**Armc8 (Armadillo repeat-containing protein 8) in Rattus norvegicus**

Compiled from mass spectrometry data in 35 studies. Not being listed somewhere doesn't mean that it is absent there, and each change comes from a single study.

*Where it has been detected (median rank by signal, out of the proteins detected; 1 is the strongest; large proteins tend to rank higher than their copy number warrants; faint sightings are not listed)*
* spermatocytes	no. 730 of 4300 (1 study)
* spermatids	no. 900 of 4200 (1 study)
* bone marrow mesenchymal stromal cells	no. 1800 of 7300 (1 study)
* primitive heart tube	no. 2000 of 7100 (1 study)
* Sertoli cells	no. 1600 of 4400 (1 study)
* spinal cord	no. 2000 of 6900 (2 studies, 1700 to 2400)
* heart primordium	no. 2100 of 7200 (1 study)
* INS-1 cells	no. 1800 of 5000 (1 study)
* oligodendrocyte precursor cells	no. 1700 of 3400 (1 study)
* NR8383 cells	no. 2300 of 6000 (1 study)
* frontal cortex	no. 2400 of 5800 (2 studies, 2000 to 2900)
* testis	no. 2500 of 5600 (1 study)
* medial prefrontal cortex	no. 2200 of 4500 (1 study)
* prostate	no. 2200 of 3900 (1 study)
* cerebellum molecular layer	no. 2500 of 5100 (1 study)
* INS-1E cells	no. 3600 of 10000 (1 study)
* RCS cells	no. 2100 of 3400 (1 study)
* hippocampus	no. 3000 of 6800 (4 studies, 2800 to 3400)
* heart	no. 3100 of 6500 (2 studies, 2400 to 3700)
* cultured neuronal cells	no. 3100 of 6300 (1 study)
* cerebellar white matter	no. 2800 of 4900 (1 study)
* brain	no. 3000 of 5700 (2 studies, 2200 to 3900)
* PC12 cells	no. 2600 of 3900 (1 study)
* neurointermediate lobe of pituitary	no. 3600 of 7400 (2 studies, 3300 to 3800)
* thymus	no. 2600 of 3800 (1 study)
* kidney	no. 3700 of 7600 (2 studies, 2700 to 4800)
* medial amygdala	no. 3000 of 4500 (1 study)
* right atrium	no. 3400 of 5700 (1 study)
* left ventricle	no. 3300 of 5400 (1 study)
* left atrium	no. 3500 of 5600 (1 study)
* glomerulus	no. 3700 of 6200 (1 study)
* right ventricle	no. 3400 of 5300 (1 study)
* cardiomyocytes	no. 3700 of 5500 (1 study)

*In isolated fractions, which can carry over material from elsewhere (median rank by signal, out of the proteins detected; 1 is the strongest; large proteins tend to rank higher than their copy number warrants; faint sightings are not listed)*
* brain, synaptic vesicles	no. 830 of 3200 (1 study)

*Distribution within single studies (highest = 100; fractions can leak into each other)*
* fractions of INS-1E cells: cytoplasm 100, whole 50, membranes 24, nucleus 20

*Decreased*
* Torin1 vs untreated, wild type — rat RCS chondrosarcoma cells — 1.8x (n=4)

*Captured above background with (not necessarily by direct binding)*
* AKAP2 immunoprecipitation vs control IgG — anti-AKAP2 immunoprecipitations from primary rat cardiac fibroblasts — quantified only in AKAP2 IP (n=3)

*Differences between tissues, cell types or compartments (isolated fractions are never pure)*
* membrane fraction vs total lysate — Rattus norvegicus INS-1E cells — 2.6x lower (n=3)
* nucleus vs total lysate — Rattus norvegicus INS-1E cells — 2.4x lower (n=3)
* testis vs kidney — Rattus norvegicus — 2.4x higher (n=4)